C18orf25 (Arkadia (RNF111) N-terminal like PKA signaling regulator 2N) in Homo sapiens

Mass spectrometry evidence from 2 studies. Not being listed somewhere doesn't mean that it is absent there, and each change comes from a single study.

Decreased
* proliferative early-passage human IMR90 lung fibroblasts | serum starvation (0.01% FBS, 1 day) vs complete medium | 1.5-fold (n=3)

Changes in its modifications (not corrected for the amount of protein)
* S66 phosphorylation (K7EQH1): patient-derived glioblastoma stem-like cells grown in culture | Humanin (200 nM, 12 h) vs untreated | 1.8-fold lower (n=3)
* S69 phosphorylation (K7EQH1): patient-derived glioblastoma stem-like cells grown in culture | Humanin (200 nM, 12 h) vs untreated | 1.9-fold lower (n=3)